== PC 32:6 ==

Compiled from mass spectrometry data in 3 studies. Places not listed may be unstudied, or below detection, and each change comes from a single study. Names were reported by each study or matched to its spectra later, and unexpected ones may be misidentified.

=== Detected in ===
- shoot (Arabidopsis thaliana) — 1 study
- skeletal muscle (Danio rerio) — 1 study
- blood plasma (Homo sapiens) — 1 study

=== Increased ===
- upper-ground parts of 17-day-old Arabidopsis thaliana Col-0 plants grown on agar plates; heat stress (38 °C, 1 day) vs control (22 °C): 7.2x (n=3)